## Proteome of a commercial Saccharomyces cerevisiae tryptic digest (rows 1–473 of 1421)

A commercially prepared tryptic digest of baker's yeast proteins was analysed by label-free shotgun proteomics on an Orbitrap instrument, and peptides were matched to the yeast reference proteome. The digest served as a pure single-species reference for testing a de novo sequencing and alignment pipeline designed for microbial community proteomics. The growth conditions of the yeast used to make the digest are not described.

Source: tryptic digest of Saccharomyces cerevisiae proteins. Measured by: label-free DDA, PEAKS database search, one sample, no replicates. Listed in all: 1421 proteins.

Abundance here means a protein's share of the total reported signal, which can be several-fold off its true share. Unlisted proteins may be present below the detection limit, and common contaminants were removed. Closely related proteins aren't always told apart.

rank	gene_name	description	amount (%)
1	PGK1	Phosphoglycerate kinase	7
2	ADH1	Alcohol dehydrogenase 1	5.2
3	CDC19	Pyruvate kinase 1	5.2
4	PDC1	Pyruvate decarboxylase isozyme 1	4.4
5	TEF1	Elongation factor 1-alpha	4.3
6	ENO2	Enolase 2	4.2
7	FBA1	Fructose-bisphosphate aldolase	2.3
8	GPM1	Phosphoglycerate mutase 1	2
9	TPI1	Triosephosphate isomerase	1.6
10	TDH3	Glyceraldehyde-3-phosphate dehydrogenase 3	1.6
11	EFT1	Elongation factor 2	1.4
12	ENO1	Enolase 1	1
13	TDH1	Glyceraldehyde-3-phosphate dehydrogenase 1	0.88
14	HXK1	Hexokinase-1	0.87
15	ACT1	Actin	0.82
16	PGI1	Glucose-6-phosphate isomerase	0.78
17	CPR1	Peptidyl-prolyl cis-trans isomerase	0.7
18	RPL3	Large ribosomal subunit protein uL3	0.66
19	SHM2	Serine hydroxymethyltransferase, cytosolic	0.65
20	RPL7A	Large ribosomal subunit protein uL30A	0.57
21	ACO1	Aconitate hydratase, mitochondrial	0.57
22	RPL7B	Large ribosomal subunit protein uL30B	0.55
23	YEF3	Elongation factor 3A	0.53
24	AHP1	Peroxiredoxin AHP1	0.53
25	RPL2A	Large ribosomal subunit protein uL2A	0.52
26	RPL2B	Large ribosomal subunit protein uL2B	0.52
27	RPS4B	Small ribosomal subunit protein eS4B	0.52
28	RPS4A	Small ribosomal subunit protein eS4A	0.52
29	HXK2	Hexokinase-2	0.5
30	TSA1	Peroxiredoxin TSA1	0.49
31	RPS11A	Small ribosomal subunit protein uS17A	0.47
32	RPS11B	Small ribosomal subunit protein uS17B	0.47
33	RPL27A	Large ribosomal subunit protein eL27A	0.45
34	RPL19A	Large ribosomal subunit protein eL19A	0.44
35	RPL19B	Large ribosomal subunit protein eL19	0.44
36	VMA1	V-type proton ATPase catalytic subunit A	0.44
37	RPS9B	Small ribosomal subunit protein uS4B	0.43
38	RPS9A	Small ribosomal subunit protein uS4A	0.43
39	RPS0B	Small ribosomal subunit protein uS2B	0.43
40	PMA1	Plasma membrane ATPase 1	0.43
41	SSC1	Import motor subunit, mitochondrial	0.42
42	ALD6	Magnesium-activated aldehyde dehydrogenase, cytosolic	0.41
43	ACC1	Acetyl-CoA carboxylase	0.39
44	RPL13B	Large ribosomal subunit protein eL13B	0.39
45	RPS5	Small ribosomal subunit protein uS7	0.38
46	SSA1	Heat shock protein SSA1	0.38
47	RPS3	Small ribosomal subunit protein uS3	0.38
48	RPL10	Large ribosomal subunit protein uL16	0.37
49	RPL28	Large ribosomal subunit protein uL15	0.35
50	RPS24A	Small ribosomal subunit protein eS24A	0.35
51	RPS24B	Small ribosomal subunit protein eS24B	0.35
52	RPS2	Small ribosomal subunit protein uS5	0.35
53	RPP0	Large ribosomal subunit protein uL10	0.35
54	RPS8A	Small ribosomal subunit protein eS8A	0.34
55	RPS8B	Small ribosomal subunit protein eS8B	0.34
56	HSP26	Heat shock protein 26	0.33
57	RPS16B	Small ribosomal subunit protein uS9B	0.33
58	RPS16A	Small ribosomal subunit protein uS9A	0.33
59	RPS18A	Small ribosomal subunit protein uS13A	0.33
60	RPS18B	Small ribosomal subunit protein uS13B	0.33
61	RPL20B	Large ribosomal subunit protein eL20B	0.31
62	RPL20A	Large ribosomal subunit protein eL20A	0.31
63	RPS6B	Small ribosomal subunit protein eS6B	0.31
64	RPS6A	Small ribosomal subunit protein eS6A	0.31
65	RPS17B	Small ribosomal subunit protein eS17B	0.31
66	RPS17A	Small ribosomal subunit protein eS17A	0.31
67	HSP12	12 kDa heat shock protein	0.31
68	POR1	Non-selective voltage-gated ion channel 1	0.29
69	TDH2	Glyceraldehyde-3-phosphate dehydrogenase 2	0.29
70	URA2	Multifunctional protein URA2	0.29
71	OYE2	NADPH dehydrogenase 2	0.28
72	RPL1A	Large ribosomal subunit protein uL1A	0.28
73	RPL1B	Large ribosomal subunit protein uL1B	0.28
74	RPL32	Large ribosomal subunit protein eL32	0.27
75	PFK2	ATP-dependent 6-phosphofructokinase subunit beta	0.27
76	FAS1	Fatty acid synthase subunit beta	0.27
77	RPS13	Small ribosomal subunit protein uS15	0.27
78	GPP1	Glycerol-1-phosphate phosphohydrolase 1	0.27
79	PFK1	ATP-dependent 6-phosphofructokinase subunit alpha	0.27
80	HSP60	Heat shock protein 60, mitochondrial	0.26
81	ASC1	Small ribosomal subunit protein RACK1	0.26
82	SOD1	Superoxide dismutase [Cu-Zn]	0.26
83	TKL1	Transketolase 1	0.25
84	TIF1	ATP-dependent RNA helicase eIF4A	0.25
85	CDC48	Cell division control protein 48	0.24
86	IPP1	Inorganic pyrophosphatase	0.24
87	RPL18A	Large ribosomal subunit protein eL18A	0.24
88	RPL18B	Large ribosomal subunit protein eL18B	0.24
89	RPS12	Small ribosomal subunit protein eS12	0.24
90	RPL23A	Large ribosomal subunit protein uL14A	0.24
91	RPL23B	Large ribosomal subunit protein uL14B	0.24
92	RPS22B	Small ribosomal subunit protein uS8B	0.23
93	RPS22A	Small ribosomal subunit protein uS8A	0.23
94	HHF1	Histone H4	0.23
95	FAS2	Fatty acid synthase subunit alpha	0.23
96	RPL12A	Large ribosomal subunit protein uL11A	0.22
97	RPL12B	Large ribosomal subunit protein uL11B	0.22
98	RPS27A	Small ribosomal subunit protein eS27A	0.22
99	RPS27B	Small ribosomal subunit protein eS27B	0.22
100	ADE17	Bifunctional purine biosynthesis protein ADE17	0.22
101	RPL31A	Large ribosomal subunit protein eL31A	0.21
102	RPS14B	Small ribosomal subunit protein uS11B	0.21
103	RPS14A	Small ribosomal subunit protein uS11A	0.21
104	RPS19B	Small ribosomal subunit protein eS19B	0.21
105	RPS19A	Small ribosomal subunit protein eS19A	0.21
106	RPL25	Large ribosomal subunit protein uL23	0.2
107	HSP104	Heat shock protein 104	0.2
108	GND1	6-phosphogluconate dehydrogenase, decarboxylating 1	0.2
109	ILV5	Ketol-acid reductoisomerase, mitochondrial	0.19
110	WTM1	Transcriptional modulator WTM1	0.19
111	PSA1	Mannose-1-phosphate guanyltransferase	0.19
112	GLK1	Glucokinase-1	0.19
113	HYP2	Eukaryotic translation initiation factor 5A-1	0.19
114	RPL35A	Large ribosomal subunit protein uL29A	0.19
115	RPL35B	Large ribosomal subunit protein uL29B	0.19
116	ADK1	Adenylate kinase	0.19
117	RPS23B	Small ribosomal subunit protein uS12B	0.19
118	RPS23A	Small ribosomal subunit protein uS12A	0.19
119	SSE1	Heat shock protein homolog SSE1	0.19
120	RPS7A	Small ribosomal subunit protein eS7A	0.18
121	VMA2	V-type proton ATPase subunit B	0.18
122	IDH2	Isocitrate dehydrogenase [NAD] subunit 2, mitochondrial	0.18
123	HTB2	Histone H2B.2	0.17
124	HTB1	Histone H2B.1	0.17
125	RPL11A	Large ribosomal subunit protein uL5A	0.17
126	RPL11B	Large ribosomal subunit protein uL5B	0.17
127	SSA2	Heat shock protein SSA2	0.16
128	MET6	5-methyltetrahydropteroyltriglutamate--homocysteine methyltransferase	0.16
129	SAH1	Adenosylhomocysteinase	0.16
130	PGM2	Phosphoglucomutase 2	0.15
131	GUS1	Glutamate--tRNA ligase, cytoplasmic	0.15
132	HOM6	Homoserine dehydrogenase	0.15
133	RPS20	Small ribosomal subunit protein uS10	0.15
134	RPL38	Large ribosomal subunit protein eL38	0.14
135	PAB1	Polyadenylate-binding protein, cytoplasmic and nuclear	0.14
136	HTA2	Histone H2A.2	0.14
137	HTA1	Histone H2A.1	0.14
138	SSZ1	Ribosome-associated complex subunit SSZ1	0.14
139	EGD2	Nascent polypeptide-associated complex subunit alpha	0.14
140	TAL1	Transaldolase	0.14
141	RPL5	Large ribosomal subunit protein uL18	0.14
142	EFB1	Elongation factor 1-beta	0.14
143	ADE6	Phosphoribosylformylglycinamidine synthase	0.13
144	RPL8B	Large ribosomal subunit protein eL8B	0.13
145	RPS25A	Small ribosomal subunit protein eS25A	0.13
146	RPS25B	Small ribosomal subunit protein eS25B	0.13
147	UBA1	Ubiquitin-activating enzyme E1 1	0.13
148	RPS10B	Small ribosomal subunit protein eS10B	0.13
149	RPS10A	Small ribosomal subunit protein eS10A	0.13
150	CYS4	Cystathionine beta-synthase	0.13
151	RPL43B	Large ribosomal subunit protein eL43B	0.13
152	RPL43A	Large ribosomal subunit protein eL43A	0.13
153	RPL39	Large ribosomal subunit protein eL39	0.13
154	ARO8	Aromatic/aminoadipate aminotransferase 1	0.12
155	MMF1	Protein MMF1, mitochondrial	0.12
156	RPS15	Small ribosomal subunit protein uS19	0.12
157	TPS1	Alpha,alpha-trehalose-phosphate synthase [UDP-forming] 56 kDa subunit	0.12
158	AAT2	Aspartate aminotransferase, cytoplasmic	0.12
159	GRS1	Glycine--tRNA ligase 1, mitochondrial	0.12
160	UGP1	UTP--glucose-1-phosphate uridylyltransferase	0.12
161	EHT1	Medium-chain fatty acid ethyl ester synthase/esterase 2	0.12
162	ALD4	Potassium-activated aldehyde dehydrogenase, mitochondrial	0.12
163	ADE57	Bifunctional purine biosynthetic protein ADE5,7	0.12
164	OLA1	Obg-like ATPase 1	0.12
165	ILS1	Isoleucine--tRNA ligase, cytoplasmic	0.11
166	ALA1	Alanine--tRNA ligase, mitochondrial	0.11
167	RPL34B	Large ribosomal subunit protein eL34B	0.11
168	RPL34A	Large ribosomal subunit protein eL34A	0.11
169	TEF4	Elongation factor 1-gamma 2	0.11
170	FPR1	FK506-binding protein 1	0.1
171	STM1	Suppressor protein STM1	0.1
172	TRP5	Tryptophan synthase	0.1
173	SCP160	Protein SCP160	0.1
174	ATP1	ATP synthase subunit alpha, mitochondrial	0.1
175	IDH1	Isocitrate dehydrogenase [NAD] subunit 1, mitochondrial	0.098
176	TMA19	Translationally-controlled tumor protein homolog	0.098
177	PIL1	Sphingolipid long chain base-responsive protein PIL1	0.096
178	RPL15A	Large ribosomal subunit protein eL15A	0.096
179	RPL16B	Large ribosomal subunit protein uL13B	0.095
180	GSP2	GTP-binding nuclear protein GSP2/CNR2	0.093
181	GSP1	GTP-binding nuclear protein GSP1/CNR1	0.093
182	ADE13	Adenylosuccinate lyase	0.092
183	ATP2	ATP synthase subunit beta, mitochondrial	0.09
184	PDI1	Protein disulfide-isomerase	0.09
185	COF1	Cofilin	0.089
186	RPL30	Large ribosomal subunit protein eL30	0.089
187	YHB1	Flavohemoprotein	0.088
188	TSL1	Trehalose synthase complex regulatory subunit TSL1	0.087
189	RPS30B	Small ribosomal subunit protein eS30B	0.086
190	RPS30A	Small ribosomal subunit protein eS30A	0.086
191	RPP2B	Large ribosomal subunit protein P2B	0.086
192	DPS1	Aspartate--tRNA ligase, cytoplasmic	0.085
193	RPL6A	Large ribosomal subunit protein eL6A	0.085
194	ADE3	C-1-tetrahydrofolate synthase, cytoplasmic	0.085
195	KAR2	Endoplasmic reticulum chaperone BiP	0.084
196	PST2	Protoplast secreted protein 2	0.084
197	ADO1	Adenosine kinase	0.083
198	PDA1	Pyruvate dehydrogenase E1 component subunit alpha, mitochondrial	0.083
199	SGT2	Small glutamine-rich tetratricopeptide repeat-containing protein 2	0.082
200	CYS3	Cystathionine gamma-lyase	0.081
201	THS1	Threonine--tRNA ligase, cytoplasmic	0.081
202	RNR4	Ribonucleoside-diphosphate reductase small chain 2	0.08
203	SUB2	ATP-dependent RNA helicase SUB2	0.08
204	THR4	Threonine synthase	0.079
205	CDC60	Leucine--tRNA ligase, cytoplasmic	0.078
206	HIS4	Histidine biosynthesis trifunctional protein	0.078
207	ADH3	Alcohol dehydrogenase 3, mitochondrial	0.078
208	ASN2	Asparagine synthetase [glutamine-hydrolyzing] 2	0.078
209	TRR1	Thioredoxin reductase 1	0.077
210	RPL4A	Large ribosomal subunit protein uL4A	0.076
211	ACS2	Acetyl-coenzyme A synthetase 2	0.076
212	STI1	Heat shock protein STI1	0.076
213	RPL8A	Large ribosomal subunit protein eL8A	0.075
214	VAS1	Valine--tRNA ligase, mitochondrial	0.075
215	RPS7B	Small ribosomal subunit protein eS7B	0.073
216	ARC1	tRNA-aminoacylation cofactor ARC1	0.073
217	CHC1	Clathrin heavy chain	0.072
218	MBF1	Multiprotein-bridging factor 1	0.071
219	GPH1	Glycogen phosphorylase	0.069
220	ABP1	Actin-binding protein	0.068
221	RPL6B	Large ribosomal subunit protein eL6B	0.067
222	ADE12	Adenylosuccinate synthetase	0.066
223	SEC27	Coatomer subunit beta'	0.066
224	VPS1	Vacuolar protein sorting-associated protein 1	0.066
225	YNK1	Nucleoside diphosphate kinase	0.066
226	PET9	ADP,ATP carrier protein 2	0.065
227	ADE1	Phosphoribosylaminoimidazole-succinocarboxamide synthase	0.064
228	VTC4	Vacuolar transporter chaperone complex subunit 4	0.063
229	LSP1	Sphingolipid long chain base-responsive protein LSP1	0.062
230	DUG1	Cys-Gly metallodipeptidase DUG1	0.061
231	RPS1A	Small ribosomal subunit protein eS1A	0.06
232	PEP4	Saccharopepsin	0.059
233	ERG13	Hydroxymethylglutaryl-CoA synthase	0.058
234	YDJ1	Mitochondrial protein import protein MAS5	0.058
235	TRX2	Thioredoxin-2	0.058
236	KRS1	Lysine--tRNA ligase, cytoplasmic	0.058
237	RPL36B	Large ribosomal subunit protein eL36B	0.058
238	CAM1	Elongation factor 1-gamma 1	0.057
239	SES1	Serine--tRNA ligase, cytoplasmic	0.056
240	MCR1	NADH-cytochrome b5 reductase 2	0.055
241	RPS31	Ubiquitin-ribosomal protein eS31 fusion protein	0.055
242	HSC82	ATP-dependent molecular chaperone HSC82	0.055
243	YNR034W-A	Uncharacterized protein YNR034W-A	0.055
244	MRH1	Protein MRH1	0.055
245	SBA1	Co-chaperone protein SBA1	0.054
246	ZUO1	Zuotin	0.053
247	GUA1	GMP synthase [glutamine-hydrolyzing]	0.053
248	RPL17A	Large ribosomal subunit protein uL22A	0.053
249	RPS29B	Small ribosomal subunit protein uS14B	0.053
250	ERG10	Acetyl-CoA acetyltransferase	0.053
251	FAA1	Long-chain-fatty-acid--CoA ligase 1	0.053
252	HOM2	Aspartate-semialdehyde dehydrogenase	0.052
253	TMA10	Translation machinery-associated protein 10	0.052
254	URA1	Dihydroorotate dehydrogenase (fumarate)	0.052
255	DLD3	D-2-hydroxyglutarate--pyruvate transhydrogenase DLD3	0.052
256	DPM1	Dolichol-phosphate mannosyltransferase	0.051
257	MDH1	Malate dehydrogenase, mitochondrial	0.051
258	NOP1	rRNA 2'-O-methyltransferase fibrillarin	0.051
259	TIF3	Eukaryotic translation initiation factor 4B	0.051
260	YHR020W	Putative proline--tRNA ligase YHR020W	0.05
261	GDH1	NADP-specific glutamate dehydrogenase 1	0.049
262	RPL21A	Large ribosomal subunit protein eL21A	0.049
263	CPR6	Peptidyl-prolyl cis-trans isomerase CPR6	0.049
264	SPF1	Endoplasmic reticulum transmembrane helix translocase	0.048
265	SPE3	Spermidine synthase SPE3	0.048
266	RPS1B	Small ribosomal subunit protein eS1B	0.047
267	FRS1	Phenylalanine--tRNA ligase beta subunit	0.047
268	PHO88	SRP-independent targeting protein 3	0.047
269	ERG6	Sterol 24-C-methyltransferase ERG6	0.047
270	YDL124W	NADPH-dependent alpha-keto amide reductase	0.047
271	TUF1	Elongation factor Tu, mitochondrial	0.047
272	ZWF1	Glucose-6-phosphate 1-dehydrogenase	0.046
273	ARA1	D-arabinose dehydrogenase [NAD(P)+] heavy chain	0.046
274	PDB1	Pyruvate dehydrogenase E1 component subunit beta, mitochondrial	0.046
275	NDE1	External NADH-ubiquinone oxidoreductase 1, mitochondrial	0.046
276	HHT1	Histone H3	0.046
277	RPL37A	Large ribosomal subunit protein eL37A	0.046
278	SIS1	Protein SIS1	0.045
279	COP1	Coatomer subunit alpha	0.045
280	GPD1	Glycerol-3-phosphate dehydrogenase [NAD(+)] 1	0.045
281	SEC31	Protein transport protein SEC31	0.045
282	RNR2	Ribonucleoside-diphosphate reductase small chain 1	0.044
283	YRA1	RNA annealing protein YRA1	0.044
284	RPP2A	Large ribosomal subunit protein P2A	0.044
285	STF2	ATPase-stabilizing factor 15 kDa protein	0.044
286	PNC1	Nicotinamidase	0.043
287	RPL26A	Large ribosomal subunit protein uL24A	0.043
288	BFR1	Nuclear segregation protein BFR1	0.042
289	TPS2	Trehalose-phosphatase	0.042
290	IDP1	Isocitrate dehydrogenase [NADP], mitochondrial	0.042
291	TUB2	Tubulin beta chain	0.042
292	GVP36	Protein GVP36	0.041
293	RPL21B	Large ribosomal subunit protein eL21B	0.041
294	YDR341C	Arginine--tRNA ligase, cytoplasmic	0.041
295	ACB1	Acyl-CoA-binding protein	0.041
296	SAC6	Fimbrin	0.041
297	RPN1	26S proteasome regulatory subunit RPN1	0.041
298	CLU1	Clustered mitochondria protein 1	0.04
299	VMA4	V-type proton ATPase subunit E	0.04
300	SSB2	Ribosome-associated molecular chaperone SSB2	0.039
301	GLR1	Glutathione reductase	0.039
302	ARO1	Pentafunctional AROM polypeptide	0.038
303	GCD11	Eukaryotic translation initiation factor 2 subunit gamma	0.038
304	HXT7	High-affinity hexose transporter HXT7	0.038
305	ECM33	Cell wall protein ECM33	0.038
306	RTN1	Reticulon-like protein 1	0.038
307	FRS2	Phenylalanine--tRNA ligase alpha subunit	0.037
308	DED1	ATP-dependent RNA helicase DED1	0.037
309	MES1	Methionine--tRNA ligase, cytoplasmic	0.036
310	KAP123	Importin subunit beta-4	0.036
311	GET3	ATPase GET3	0.036
312	RPS21A	Small ribosomal subunit protein eS21A	0.036
313	DED81	Asparagine--tRNA ligase, cytoplasmic	0.036
314	RPL26B	Large ribosomal subunit protein uL24B	0.035
315	ADH6	NADP-dependent alcohol dehydrogenase 6	0.035
316	GRE3	NADPH-dependent aldose reductase GRE3	0.035
317	PRB1	Cerevisin	0.034
318	APA1	Protein APA1	0.034
319	HRI1	Protein HRI1	0.034
320	YNL134C	Uncharacterized protein YNL134C	0.034
321	VMA13	V-type proton ATPase subunit H	0.034
322	HSP82	ATP-dependent molecular chaperone HSP82	0.034
323	RPL4B	Large ribosomal subunit protein uL4B	0.034
324	RPL22A	Large ribosomal subunit protein eL22A	0.033
325	SAR1	Small COPII coat GTPase SAR1	0.033
326	CPR3	Peptidyl-prolyl cis-trans isomerase C, mitochondrial	0.033
327	IMD3	Inosine-5'-monophosphate dehydrogenase 3	0.033
328	CAR2	Ornithine aminotransferase	0.033
329	ADE2	Phosphoribosylaminoimidazole carboxylase	0.033
330	HSP10	10 kDa heat shock protein, mitochondrial	0.033
331	NTF2	Nuclear transport factor 2	0.033
332	SEC53	Phosphomannomutase	0.032
333	EGD1	Nascent polypeptide-associated complex subunit beta-1	0.032
334	FUN12	Eukaryotic translation initiation factor 5B	0.032
335	SBP1	Single-stranded nucleic acid-binding protein	0.032
336	RPL14A	Large ribosomal subunit protein eL14A	0.032
337	ADE4	Amidophosphoribosyltransferase	0.032
338	ZEO1	Protein ZEO1	0.032
339	GPP2	Glycerol-1-phosphate phosphohydrolase 2	0.032
340	APE2	Aminopeptidase 2, mitochondrial	0.031
341	PRE5	Proteasome subunit alpha type-6	0.031
342	NOP56	Nucleolar protein 56	0.031
343	RIB4	6,7-dimethyl-8-ribityllumazine synthase	0.031
344	RPL33A	Large ribosomal subunit protein eL33A	0.031
345	YMR315W	Uncharacterized protein YMR315W	0.03
346	BAT2	Branched-chain-amino-acid aminotransferase, cytosolic	0.03
347	RDL1	Thiosulfate:glutathione sulfurtransferase	0.03
348	CPR5	Peptidyl-prolyl cis-trans isomerase D	0.029
349	RPG1	Eukaryotic translation initiation factor 3 subunit A	0.029
350	GLN4	Glutamine--tRNA ligase	0.029
351	DAK1	Dihydroxyacetone kinase 1	0.029
352	XRN1	5'-3' exoribonuclease 1	0.029
353	AIM17	Probable oxidoreductase AIM17	0.028
354	ARO4	Phospho-2-dehydro-3-deoxyheptonate aldolase, tyrosine-inhibited	0.028
355	SER1	Phosphoserine aminotransferase	0.028
356	SUP35	Eukaryotic peptide chain release factor GTP-binding subunit	0.028
357	YGP1	Protein YGP1	0.028
358	SEC14	SEC14 cytosolic factor	0.028
359	LPD1	Dihydrolipoyl dehydrogenase, mitochondrial	0.028
360	PAA1	Polyamine N-acetyltransferase 1	0.027
361	GRX2	Glutaredoxin-2	0.027
362	APE3	Aminopeptidase Y	0.027
363	MSC1	Meiotic sister chromatid recombination protein 1	0.027
364	LEU4	2-isopropylmalate synthase	0.027
365	BMH1	Protein BMH1	0.026
366	HPT1	Hypoxanthine-guanine phosphoribosyltransferase	0.026
367	PBI2	Protease B inhibitor 2	0.026
368	GAS1	1,3-beta-glucanosyltransferase GAS1	0.026
369	GSY2	Glycogen [starch] synthase isoform 2	0.026
370	PYP1	Polyol phosphate phosphatase PYP1	0.026
371	TYS1	Tyrosine--tRNA ligase, cytoplasmic	0.026
372	TCP1	T-complex protein 1 subunit alpha	0.025
373	RPL17B	Large ribosomal subunit protein uL22B	0.025
374	RPL16A	Large ribosomal subunit protein uL13A	0.025
375	CCT8	T-complex protein 1 subunit theta	0.025
376	YLR179C	Uncharacterized protein YLR179C	0.025
377	HMF1	Protein HMF1	0.025
378	HCR1	Eukaryotic translation initiation factor 3 subunit J	0.025
379	SSB1	Ribosome-associated molecular chaperone SSB1	0.025
380	MAE1	NAD-dependent malic enzyme, mitochondrial	0.025
381	LYS12	Homoisocitrate dehydrogenase, mitochondrial	0.024
382	TOM70	Mitochondrial import receptor subunit TOM70	0.024
383	RPL24A	Large ribosomal subunit protein eL24A	0.024
384	ARB1	ABC transporter ATP-binding protein ARB1	0.024
385	SHM1	Serine hydroxymethyltransferase, mitochondrial	0.024
386	EMI2	Putative glucokinase-2	0.024
387	GCV3	Glycine cleavage system H protein, mitochondrial	0.024
388	RPL42A	Large ribosomal subunit protein eL42A	0.024
389	RPL42B	Large ribosomal subunit protein eL42B	0.024
390	NCP1	NADPH--cytochrome P450 reductase	0.024
391	YNL208W	Uncharacterized protein YNL208W	0.023
392	SMT3	Ubiquitin-like protein SMT3	0.023
393	GFA1	Glutamine--fructose-6-phosphate aminotransferase [isomerizing]	0.023
394	TIF5	Eukaryotic translation initiation factor 5	0.023
395	VPH1	V-type proton ATPase subunit a, vacuolar isoform	0.022
396	ASN1	Asparagine synthetase [glutamine-hydrolyzing] 1	0.022
397	HIS1	ATP phosphoribosyltransferase	0.022
398	GCV1	Aminomethyltransferase, mitochondrial	0.022
399	APE1	Vacuolar aminopeptidase 1	0.022
400	SEC23	Protein transport protein SEC23	0.021
401	NPL3	Serine/arginine (SR)-type shuttling mRNA binding protein NPL3	0.021
402	SAM1	S-adenosylmethionine synthase 1	0.021
403	PDR5	Pleiotropic ABC efflux transporter of multiple drugs	0.021
404	PMI40	Mannose-6-phosphate isomerase	0.021
405	SUP45	Eukaryotic peptide chain release factor subunit 1	0.021
406	SPT16	FACT complex subunit SPT16	0.021
407	CBF5	H/ACA ribonucleoprotein complex subunit CBF5	0.021
408	VTC3	Vacuolar transporter chaperone 3 complex subunit 3	0.021
409	SUI2	Eukaryotic translation initiation factor 2 subunit alpha	0.021
410	COR1	Cytochrome b-c1 complex subunit 1, mitochondrial	0.021
411	GUK1	Guanylate kinase	0.02
412	ETR1	Enoyl-[acyl-carrier-protein] reductase, mitochondrial	0.02
413	KES1	Oxysterol-binding protein homolog 4	0.02
414	RPN11	Ubiquitin carboxyl-terminal hydrolase RPN11	0.02
415	PMT2	Dolichyl-phosphate-mannose--protein mannosyltransferase 2	0.02
416	SEC13	Protein transport protein SEC13	0.02
417	GDI1	Rab GDP-dissociation inhibitor	0.02
418	GCN1	eIF-2-alpha kinase activator GCN1	0.02
419	ILV6	Acetolactate synthase small subunit, mitochondrial	0.02
420	CBR1	NADH-cytochrome b5 reductase 1	0.02
421	DCS1	m7GpppX diphosphatase	0.02
422	RPN2	26S proteasome regulatory subunit RPN2	0.02
423	ARP2	Actin-related protein 2	0.02
424	ERV46	ER-derived vesicles protein ERV46	0.02
425	PRT1	Eukaryotic translation initiation factor 3 subunit B	0.02
426	YRB1	Ran-specific GTPase-activating protein 1	0.019
427	CDC33	Eukaryotic translation initiation factor 4E	0.019
428	PUB1	Nuclear and cytoplasmic polyadenylated RNA-binding protein PUB1	0.019
429	PRO2	Gamma-glutamyl phosphate reductase	0.019
430	REE1	Regulation of enolase protein 1	0.019
431	SCL1	Proteasome subunit alpha type-1	0.019
432	AIP1	Actin-interacting protein 1	0.019
433	NOP58	Nucleolar protein 58	0.019
434	NIP1	Eukaryotic translation initiation factor 3 subunit C	0.018
435	CPS1	Carboxypeptidase S	0.018
436	CIT1	Citrate synthase, mitochondrial	0.018
437	ERG20	Farnesyl pyrophosphate synthase	0.018
438	SNU13	13 kDa ribonucleoprotein-associated protein	0.018
439	ARF1	ADP-ribosylation factor 1	0.018
440	PRX1	Peroxiredoxin PRX1, mitochondrial	0.018
441	DEF1	RNA polymerase II degradation factor 1	0.018
442	TIF34	Eukaryotic translation initiation factor 3 subunit I	0.018
443	RPS21B	Small ribosomal subunit protein eS21B	0.018
444	SAC1	Phosphatidylinositol-3-phosphatase SAC1	0.018
445	RPL24B	Large ribosomal subunit protein eL24B	0.018
446	ARP3	Actin-related protein 3	0.018
447	VMA5	V-type proton ATPase subunit C	0.018
448	PRE6	Proteasome subunit alpha type-4	0.017
449	RGI1	Respiratory growth induced protein 1	0.017
450	YPL225W	Protein PBDC1 homolog	0.017
451	TFS1	Carboxypeptidase Y inhibitor	0.017
452	PRO3	Pyrroline-5-carboxylate reductase	0.017
453	TCB3	Tricalbin-3	0.017
454	CMD1	Calmodulin	0.017
455	DYS1	Deoxyhypusine synthase	0.017
456	YPT1	GTP-binding protein YPT1	0.016
457	GSF2	Glucose-signaling factor 2	0.016
458	SEC26	Coatomer subunit beta	0.016
459	YMR099C	Glucose-6-phosphate 1-epimerase	0.016
460	CCT3	T-complex protein 1 subunit gamma	0.016
461	ABF2	ARS-binding factor 2, mitochondrial	0.016
462	VTC2	Vacuolar transporter chaperone complex subunit 2	0.016
463	ADP1	Probable ATP-dependent permease	0.016
464	RPL36A	Large ribosomal subunit protein eL36A	0.016
465	SRV2	Adenylyl cyclase-associated protein	0.016
466	VMA8	V-type proton ATPase subunit D	0.016
467	CYC7	Cytochrome c isoform 2	0.016
468	TPM1	Tropomyosin-1	0.016
469	MRP8	Uncharacterized protein MRP8	0.015
470	THR1	Homoserine kinase	0.015
471	RRP5	rRNA biogenesis protein RRP5	0.015
472	ADE16	Bifunctional purine biosynthesis protein ADE16	0.015
473	RPS28B	Small ribosomal subunit protein eS28B	0.015

Glycolytic and fermentative enzymes lead the list (phosphoglycerate kinase, alcohol dehydrogenase 1, pyruvate kinase, pyruvate decarboxylase 1, enolase 2), together with translation elongation factor 1-alpha, followed by elongation factor 2 and ribosomal proteins. The values are percentage shares of the total intensity from a single run, not absolute amounts. Many ribosomal proteins exist as near-identical A and B paralogs that share most peptides, so the pairs carry almost the same values and cannot be quantified separately.